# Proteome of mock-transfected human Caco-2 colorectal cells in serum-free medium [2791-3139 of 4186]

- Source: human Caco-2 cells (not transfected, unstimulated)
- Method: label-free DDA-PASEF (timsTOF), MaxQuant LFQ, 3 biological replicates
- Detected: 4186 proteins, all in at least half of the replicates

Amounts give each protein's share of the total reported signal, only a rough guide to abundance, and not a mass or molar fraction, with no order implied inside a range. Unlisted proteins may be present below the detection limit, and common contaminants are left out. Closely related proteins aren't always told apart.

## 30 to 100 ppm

| gene name | name |
| --- | --- |
| AAGAB | Alpha- and gamma-adaptin-binding protein p34 |
| AARS2 | Alanine--tRNA ligase, mitochondrial |
| ACAD8 | Isobutyryl-CoA dehydrogenase, mitochondrial |
| ACAD9 | Complex I assembly factor ACAD9, mitochondrial |
| ACTBL2 | Beta-actin-like protein 2 |
| ACTR1B | Beta-centractin |
| ACTR5 | Actin-related protein 5 |
| ADPGK | ADP-dependent glucokinase |
| ADPRS | ADP-ribosylhydrolase ARH3 |
| AGPAT1 | 1-acyl-sn-glycerol-3-phosphate acyltransferase alpha |
| AKR7A3 | Aldo-keto reductase family 7 member A3 |
| ALAD | Delta-aminolevulinic acid dehydratase |
| ALG8 | Dolichyl pyrophosphate Glc1Man9GlcNAc2 alpha-1,3-glucosyltransferase |
| ANAPC2 | Anaphase-promoting complex subunit 2 |
| ANAPC4 | Anaphase-promoting complex subunit 4 |
| ANLN | Anillin |
| ANO6 | Anoctamin-6 |
| ANXA9 | Annexin A9 |
| AP1G2 | AP-1 complex subunit gamma-like 2 |
| AQR | RNA helicase aquarius |
| ARFGAP3 | ADP-ribosylation factor GTPase-activating protein 3 |
| ARGLU1 | Arginine and glutamate-rich protein 1 |
| ARHGAP12 | Rho GTPase-activating protein 12 |
| ARHGEF2 | Rho guanine nucleotide exchange factor 2 |
| ARID3B | AT-rich interactive domain-containing protein 3B |
| ASH2L | Set1/Ash2 histone methyltransferase complex subunit ASH2 |
| ASRGL1 | Isoaspartyl peptidase/L-asparaginase |
| ATP5MG | ATP synthase F(0) complex subunit g, mitochondrial |
| ATP5PB | ATP synthase peripheral stalk subunit b, mitochondrial |
| ATP6AP2 | Renin receptor |
| BCAM | Basal cell adhesion molecule |
| BCAR1 | Breast cancer anti-estrogen resistance protein 1 |
| BCKDHB | 2-oxoisovalerate dehydrogenase subunit beta, mitochondrial |
| BOD1L1 | Biorientation of chromosomes in cell division protein 1-like 1 |
| BRD3 | Bromodomain-containing protein 3 |
| BTAF1 | TATA-binding protein-associated factor 172 |
| C2orf49 | Ashwin |
| C8orf33 | UPF0488 protein C8orf33 |
| CARS2 | Probable cysteine--tRNA ligase, mitochondrial |
| CASK | Peripheral plasma membrane protein CASK |
| CBX1 | Chromobox protein homolog 1 |
| CCDC12 | Coiled-coil domain-containing protein 12 |
| CCDC25 | Coiled-coil domain-containing protein 25 |
| CCDC93 | Coiled-coil domain-containing protein 93 |
| CCDC97 | Coiled-coil domain-containing protein 97 |
| CCNL1 | Cyclin-L1 |
| CCZ1/CCZ1B | Vacuolar fusion protein CCZ1 homolog |
| CD46 | Membrane cofactor protein |
| CDC16 | Cell division cycle protein 16 homolog |
| CDC27 | Cell division cycle protein 27 homolog |
| CDH17 | Cadherin-17 |
| CDIPT | CDP-diacylglycerol--inositol 3-phosphatidyltransferase |
| CDK9 | Cyclin-dependent kinase 9 |
| CDKN2AIP | CDKN2A-interacting protein |
| CDKN2AIPNL | CDKN2AIP N-terminal-like protein |
| CEP43 | Centrosomal protein 43 |
| CHCHD2/CHCHD2P9 | Coiled-coil-helix-coiled-coil-helix domain-containing protein 2 |
| CHD1L | Chromodomain-helicase-DNA-binding protein 1-like |
| CHD8 | Chromodomain-helicase-DNA-binding protein 8 |
| CHP1 | Calcineurin B homologous protein 1 |
| CIP2A | Protein CIP2A |
| CMTR1 | Cap-specific mRNA (nucleoside-2'-O-)-methyltransferase 1 |
| COQ6 | Ubiquinone biosynthesis monooxygenase COQ6, mitochondrial |
| CORO7 | Coronin-7 |
| CPSF2 | Cleavage and polyadenylation specificity factor subunit 2 |
| CPTP | Ceramide-1-phosphate transfer protein |
| CRLF3 | Cytokine receptor-like factor 3 |
| CSNK1D/CSNK1E | Casein kinase I isoform delta |
| CTSH | Pro-cathepsin H |
| CTU2 | Cytoplasmic tRNA 2-thiolation protein 2 |
| CWF19L2 | CWF19-like protein 2 |
| CYFIP2 | Cytoplasmic FMR1-interacting protein 2 |
| CYP20A1 | Cytochrome P450 20A1 |
| CZIB | CXXC motif containing zinc binding protein |
| DCAF8 | DDB1- and CUL4-associated factor 8 |
| DDX19B | ATP-dependent RNA helicase DDX19B |
| DDX24 | ATP-dependent RNA helicase DDX24 |
| DDX47 | Probable ATP-dependent RNA helicase DDX47 |
| DDX52 | Probable ATP-dependent RNA helicase DDX52 |
| DHRS11 | Dehydrogenase/reductase SDR family member 11 |
| DHTKD1 | 2-oxoadipate dehydrogenase complex component E1 |
| DHX30 | ATP-dependent RNA helicase DHX30 |
| DIAPH2 | Protein diaphanous homolog 2 |
| DLGAP4 | Disks large-associated protein 4 |
| DLST | Dihydrolipoyllysine-residue succinyltransferase component of 2-oxoglutarate dehydrogenase complex, mitochondrial |
| DMAP1 | DNA methyltransferase 1-associated protein 1 |
| DMTF1 | Cyclin-D-binding Myb-like transcription factor 1 |
| DNAAF10 | Dynein axonemal assembly factor 10 |
| DNAJC1 | DnaJ homolog subfamily C member 1 |
| DNAJC21 | DnaJ homolog subfamily C member 21 |
| DOCK9 | Dedicator of cytokinesis protein 9 |
| DPM1 | Dolichol-phosphate mannosyltransferase subunit 1 |
| DRAP1 | Dr1-associated corepressor |
| EDC3 | Enhancer of mRNA-decapping protein 3 |
| EEF2K | Eukaryotic elongation factor 2 kinase |
| EEFSEC | Selenocysteine-specific elongation factor |
| EIF2D | Eukaryotic translation initiation factor 2D |
| ELP3 | Elongator complex protein 3 |
| EPB41 | Protein 4.1 |
| EPN1 | Epsin-1 |
| ERAL1 | GTPase Era, mitochondrial |
| ERCC2 | General transcription and DNA repair factor IIH helicase subunit XPD |
| ERG28 | Ergosterol biosynthetic protein 28 homolog |
| EXOSC2 | Exosome complex component RRP4 |
| FAF2 | FAS-associated factor 2 |
| FAM76B | Protein FAM76B |
| FAM91A1 | Protein FAM91A1 |
| FANCD2 | Fanconi anemia group D2 protein |
| FIBP | Acidic fibroblast growth factor intracellular-binding protein |
| FLAD1 | FAD synthase |
| FLOT1 | Flotillin-1 |
| FOXP4 | Forkhead box protein P4 |
| FUCA2 | Plasma alpha-L-fucosidase |
| GALC | Galactocerebrosidase |
| GATD1 | Glutamine amidotransferase-like class 1 domain-containing protein 1 |
| GCLM | Glutamate--cysteine ligase regulatory subunit |
| GEMIN4 | Gem-associated protein 4 |
| GLMN | Glomulin |
| GLRX5 | Glutaredoxin-related protein 5, mitochondrial |
| GNL2 | Nucleolar GTP-binding protein 2 |
| GOLGA3 | Golgin subfamily A member 3 |
| GOLM1 | Golgi membrane protein 1 |
| GPN1 | GPN-loop GTPase 1 |
| GRK2 | Beta-adrenergic receptor kinase 1 |
| GTF2E2 | Transcription initiation factor IIE subunit beta |
| GTF2H2C/GTF2H2 | General transcription factor IIH subunit 2-like protein |
| GTF3C1 | General transcription factor 3C polypeptide 1 |
| GTF3C2 | General transcription factor 3C polypeptide 2 |
| GTPBP10 | GTP-binding protein 10 |
| GXYLT1 | Glucoside xylosyltransferase 1 |
| GYS1 | Glycogen [starch] synthase, muscle |
| HDAC6 | Protein deacetylase HDAC6 |
| HDDC2 | 5'-deoxynucleotidase HDDC2 |
| HERC4 | Probable E3 ubiquitin-protein ligase HERC4 |
| HIRIP3 | HIRA-interacting protein 3 |
| HMOX1 | Heme oxygenase 1 |
| HNRNPH2 | Heterogeneous nuclear ribonucleoprotein H2 |
| HPGD | 15-hydroxyprostaglandin dehydrogenase [NAD(+)] |
| HYPK | Huntingtin-interacting protein K |
| IDH3G | Isocitrate dehydrogenase [NAD] subunit gamma, mitochondrial |
| IK | Protein Red |
| INTS14 | Integrator complex subunit 14 |
| IQGAP3 | Ras GTPase-activating-like protein IQGAP3 |
| JAGN1 | Protein jagunal homolog 1 |
| KGD4 | Alpha-ketoglutarate dehydrogenase component 4 |
| KIF15 | Kinesin-like protein KIF15 |
| KIF1B | Kinesin-like protein KIF1B |
| KTI12 | Protein KTI12 homolog |
| LANCL2 | LanC-like protein 2 |
| LBR | Delta(14)-sterol reductase LBR |
| LCMT1 | Leucine carboxyl methyltransferase 1 |
| LGALSL | Galectin-related protein |
| LIPC | Hepatic triacylglycerol lipase |
| LLGL1 | Lethal(2) giant larvae protein homolog 1 |
| LMAN2L | VIP36-like protein |
| LMF2 | Lipase maturation factor 2 |
| LMNB2 | Lamin-B2 |
| LRRC1 | Leucine-rich repeat-containing protein 1 |
| LRRC57 | Leucine-rich repeat-containing protein 57 |
| LYPLAL1 | Lysophospholipase-like protein 1 |
| MACO1 | Macoilin |
| MADD | MAP kinase-activating death domain protein |
| MAPK8/MAPK10 | Mitogen-activated protein kinase 8 |
| MAPKAPK3 | MAP kinase-activated protein kinase 3 |
| MARS2 | Methionine--tRNA ligase, mitochondrial |
| MED1 | Mediator of RNA polymerase II transcription subunit 1 |
| MED22 | Mediator of RNA polymerase II transcription subunit 22 |
| MED4 | Mediator of RNA polymerase II transcription subunit 4 |
| MEST | Mesoderm-specific transcript homolog protein |
| MIA2 | Melanoma inhibitory activity protein 2 |
| MICU1 | Calcium uptake protein 1, mitochondrial |
| MLYCD | Malonyl-CoA decarboxylase, mitochondrial |
| MMAB | Corrinoid adenosyltransferase MMAB |
| MMGT1 | ER membrane protein complex subunit 5 |
| MPRIP | Myosin phosphatase Rho-interacting protein |
| MRPL1 | Large ribosomal subunit protein uL1m |
| MRPL4 | Large ribosomal subunit protein uL4m |
| MRPL45 | Large ribosomal subunit protein mL45 |
| MRPS34 | Small ribosomal subunit protein mS34 |
| MRPS35 | Small ribosomal subunit protein mS35 |
| MRPS6 | Small ribosomal subunit protein bS6m |
| MTA1 | Metastasis-associated protein MTA1 |
| MTG1 | Mitochondrial ribosome-associated GTPase 1 |
| MTMR6 | Phosphatidylinositol-3,5-bisphosphate 3-phosphatase MTMR6 |
| MTOR | Serine/threonine-protein kinase mTOR |
| MYO1B | Unconventional myosin-Ib |
| NAA35 | N-alpha-acetyltransferase 35, NatC auxiliary subunit |
| NCAPG2 | Condensin-2 complex subunit G2 |
| NCEH1 | Neutral cholesterol ester hydrolase 1 |
| NDUFA5 | NADH dehydrogenase [ubiquinone] 1 alpha subcomplex subunit 5 |
| NDUFAF7 | Protein arginine methyltransferase NDUFAF7, mitochondrial |
| NLE1 | Notchless protein homolog 1 |
| NOC4L | Nucleolar complex protein 4 homolog |
| NPC1 | NPC intracellular cholesterol transporter 1 |
| NUB1 | NEDD8 ultimate buster 1 |
| NUMA1 | Nuclear mitotic apparatus protein 1 |
| NUP210 | Nuclear pore membrane glycoprotein 210 |
| NUP58 | Nucleoporin p58/p45 |
| NUP88 | Nuclear pore complex protein Nup88 |
| ODR4 | Protein odr-4 homolog |
| OPTN | Optineurin |
| ORC3 | Origin recognition complex subunit 3 |
| ORC5 | Origin recognition complex subunit 5 |
| OSBPL9 | Oxysterol-binding protein-related protein 9 |
| OTUD4 | OTU domain-containing protein 4 |
| OXCT1 | Succinyl-CoA:3-ketoacid coenzyme A transferase 1, mitochondrial |
| OXSM | 3-oxoacyl-[acyl-carrier-protein] synthase, mitochondrial |
| PCF11 | Pre-mRNA cleavage complex 2 protein Pcf11 |
| PDXP | Chronophin |
| PELP1 | Proline-, glutamic acid- and leucine-rich protein 1 |
| PFKFB3 | 6-phosphofructo-2-kinase/fructose-2,6-bisphosphatase 3 |
| PHACTR4 | Phosphatase and actin regulator 4 |
| PI4K2A | Phosphatidylinositol 4-kinase type 2-alpha |
| PIGT | GPI-anchor transamidase component PIGT |
| PIK3C2A | Phosphatidylinositol 4-phosphate 3-kinase C2 domain-containing subunit alpha |
| PIK3C3 | Phosphatidylinositol 3-kinase catalytic subunit type 3 |
| PIP4K2A | Phosphatidylinositol 5-phosphate 4-kinase type-2 alpha |
| PIP5K1A | Phosphatidylinositol 4-phosphate 5-kinase type-1 alpha |
| PIR | Pirin |
| PITHD1 | PITH domain-containing protein 1 |
| PKN1 | Serine/threonine-protein kinase N1 |
| PLBD2 | Putative phospholipase B-like 2 |
| PLEKHA5 | Pleckstrin homology domain-containing family A member 5 |
| POLA1 | DNA polymerase alpha catalytic subunit |
| POLR1B | DNA-directed RNA polymerase I subunit RPA2 |
| POLR3C | DNA-directed RNA polymerase III subunit RPC3 |
| PPIL2 | RING-type E3 ubiquitin-protein ligase PPIL2 |
| PPP1R13L | RelA-associated inhibitor |
| PPP1R8 | Nuclear inhibitor of protein phosphatase 1 |
| PPP4R1 | Serine/threonine-protein phosphatase 4 regulatory subunit 1 |
| PPP6R1 | Serine/threonine-protein phosphatase 6 regulatory subunit 1 |
| PPT2 | Lysosomal thioesterase PPT2 |
| PRKAB2 | 5'-AMP-activated protein kinase subunit beta-2 |
| PRORP | Mitochondrial ribonuclease P catalytic subunit |
| PSME3IP1 | PSME3-interacting protein |
| PSMG3 | Proteasome assembly chaperone 3 |
| PTGR2 | Prostaglandin reductase 2 |
| PTK7 | Inactive tyrosine-protein kinase 7 |
| PTRHD1 | Putative peptidyl-tRNA hydrolase PTRHD1 |
| PUS7L | Pseudouridylate synthase PUS7L |
| PYROXD1 | Pyridine nucleotide-disulfide oxidoreductase domain-containing protein 1 |
| RAB11FIP1 | Rab11 family-interacting protein 1 |
| RAB12 | Ras-related protein Rab-12 |
| RAB9A | Ras-related protein Rab-9A |
| RACGAP1 | Rac GTPase-activating protein 1 |
| RAD21 | Double-strand-break repair protein rad21 homolog |
| RAF1 | RAF proto-oncogene serine/threonine-protein kinase |
| RALA | Ras-related protein Ral-A |
| RALGAPA1 | Ral GTPase-activating protein subunit alpha-1 |
| RANBP10 | Ran-binding protein 10 |
| RANBP9 | Ran-binding protein 9 |
| RASA1 | Ras GTPase-activating protein 1 |
| RASSF7 | Ras association domain-containing protein 7 |
| RB1 | Retinoblastoma-associated protein |
| RBBP8NL | RBBP8 N-terminal-like protein |
| RGN | Regucalcin |
| RPAP1 | RNA polymerase II-associated protein 1 |
| RPP40 | Ribonuclease P protein subunit p40 |
| RRAGA/RRAGB | Ras-related GTP-binding protein A |
| RRP1 | Ribosomal RNA processing protein 1 homolog A |
| RRP1B | Ribosomal RNA processing protein 1 homolog B |
| RSBN1L | Lysine-specific demethylase RSBN1L |
| RXRA/RXRB | Retinoic acid receptor RXR-alpha |
| SAFB | Scaffold attachment factor B1 |
| SCAMP1 | Secretory carrier-associated membrane protein 1 |
| SCPEP1 | Retinoid-inducible serine carboxypeptidase |
| SCRN2 | Secernin-2 |
| SELENOF | Selenoprotein F |
| SEPTIN8 | Septin-8 |
| SERF2 | Small EDRK-rich factor 2 |
| SH3GLB1 | Endophilin-B1 |
| SH3KBP1 | SH3 domain-containing kinase-binding protein 1 |
| SIL1 | Nucleotide exchange factor SIL1 |
| SLC12A2 | Solute carrier family 12 member 2 |
| SLC1A3 | Excitatory amino acid transporter 1 |
| SLC35A4 | SLC35A4 upstream open reading frame protein |
| SLC35B2 | Adenosine 3'-phospho 5'-phosphosulfate transporter 1 |
| SLC38A2 | Sodium-coupled neutral amino acid symporter 2 |
| SMAP1 | Stromal membrane-associated protein 1 |
| SMARCB1 | SWI/SNF-related matrix-associated actin-dependent regulator of chromatin subfamily B member 1 |
| SMPD4 | Sphingomyelin phosphodiesterase 4 |
| SNX8 | Sorting nexin-8 |
| SOAT1 | Sterol O-acyltransferase 1 |
| SORBS3 | Vinexin |
| SPG21 | Maspardin |
| SPNS1 | Protein spinster homolog 1 |
| SPOUT1 | 28S rRNA (uridine-N(3))-methyltransferase |
| SREK1 | Splicing regulatory glutamine/lysine-rich protein 1 |
| SSR1 | Translocon-associated protein subunit alpha |
| STAM2 | Signal transducing adapter molecule 2 |
| STAP2 | Signal-transducing adaptor protein 2 |
| STARD7 | StAR-related lipid transfer protein 7, mitochondrial |
| STK38L | Serine/threonine-protein kinase 38-like |
| STRN3 | Striatin-3 |
| STX12 | Syntaxin-12 |
| STX3 | Syntaxin-3 |
| STX6 | Syntaxin-6 |
| TARS2 | Threonine--tRNA ligase, mitochondrial |
| TAX1BP3 | Tax1-binding protein 3 |
| TBC1D22A | TBC1 domain family member 22A |
| TBC1D23 | TBC1 domain family member 23 |
| TBK1 | Serine/threonine-protein kinase TBK1 |
| TDP2 | Tyrosyl-DNA phosphodiesterase 2 |
| TEX264 | Testis-expressed protein 264 |
| TFIP11 | Tuftelin-interacting protein 11 |
| THNSL1 | Threonine synthase-like 1 |
| THOC1 | THO complex subunit 1 |
| THOC5 | THO complex subunit 5 |
| TMEM120A | Transmembrane protein 120A |
| TNPO2 | Transportin-2 |
| TOR1AIP2 | Torsin-1A-interacting protein 2 |
| TP53I3 | Quinone oxidoreductase PIG3 |
| TPMT | Thiopurine S-methyltransferase |
| TPX2 | Targeting protein for Xklp2 |
| TRAPPC1 | Trafficking protein particle complex subunit 1 |
| TRAPPC2L | Trafficking protein particle complex subunit 2-like protein |
| TSC22D1 | TSC22 domain family protein 1 |
| TSPAN13 | Tetraspanin-13 |
| TTI2 | TELO2-interacting protein 2 |
| TXNRD2 | Thioredoxin reductase 2, mitochondrial |
| UAP1L1 | UDP-N-acetylhexosamine pyrophosphorylase-like protein 1 |
| UBE3C | Ubiquitin-protein ligase E3C |
| UBQLN1 | Ubiquilin-1 |
| UGT1A6 | UDP-glucuronosyltransferase 1A6 |
| UGT8 | 2-hydroxyacylsphingosine 1-beta-galactosyltransferase |
| URI1 | Unconventional prefoldin RPB5 interactor 1 |
| USP11 | Ubiquitin carboxyl-terminal hydrolase 11 |
| USP28 | Ubiquitin carboxyl-terminal hydrolase 28 |
| USP3 | Ubiquitin carboxyl-terminal hydrolase 3 |
| USP34 | Ubiquitin carboxyl-terminal hydrolase 34 |
| USP8 | Ubiquitin carboxyl-terminal hydrolase 8 |
| UXT | Protein UXT |
| VCPIP1 | Deubiquitinating protein VCPIP1 |
| VDAC2 | Non-selective voltage-gated ion channel VDAC2 |
| VPS11 | Vacuolar protein sorting-associated protein 11 homolog |
| VPS51 | Vacuolar protein sorting-associated protein 51 homolog |
| VPS53 | Vacuolar protein sorting-associated protein 53 homolog |
| WARS2 | Tryptophan--tRNA ligase, mitochondrial |
| WDR18 | WD repeat-containing protein 18 |
| WDR6 | tRNA (34-2'-O)-methyltransferase regulator WDR6 |
| XRCC4 | DNA repair protein XRCC4 |
| YIF1A | Protein YIF1A |
| YJU2 | Splicing factor YJU2 |
| YLPM1 | YLP motif-containing protein 1 |
| ZC3H4 | Zinc finger CCCH domain-containing protein 4 |
| ZFYVE16 | Zinc finger FYVE domain-containing protein 16 |
| ZMAT2 | Zinc finger matrin-type protein 2 |
| ZNF217 | Zinc finger protein 217 |
| ZNG1B | Zinc-regulated GTPase metalloprotein activator 1B |